**dxr, 1-deoxy-D-xylulose 5-phosphate reductoisomerase in Bacillus subtilis**

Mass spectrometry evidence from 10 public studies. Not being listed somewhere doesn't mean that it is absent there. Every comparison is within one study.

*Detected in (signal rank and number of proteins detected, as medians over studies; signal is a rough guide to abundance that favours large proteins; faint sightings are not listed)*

spores  no. 480 of 1500 (2 studies, 380 to 580)
pellicle biofilm  no. 620 of 2500 (1 study)
cultured cells  no. 600 of 1700 (6 studies, 290 to 670)
spores and germinating cells  no. 660 of 1500 (1 study)

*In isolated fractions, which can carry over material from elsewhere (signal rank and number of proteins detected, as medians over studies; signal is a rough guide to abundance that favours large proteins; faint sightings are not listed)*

cultured cells, soluble fraction  no. 330 of 1700 (1 study)

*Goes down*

pellicle biofilm of Bacillus subtilis NCIB 3610; 20 h vs 8 h of biofilm growth: 1.6× (n=3)
pellicle biofilm of Bacillus subtilis NCIB 3610; 32 h vs 8 h of biofilm growth: 1.9× (n=3)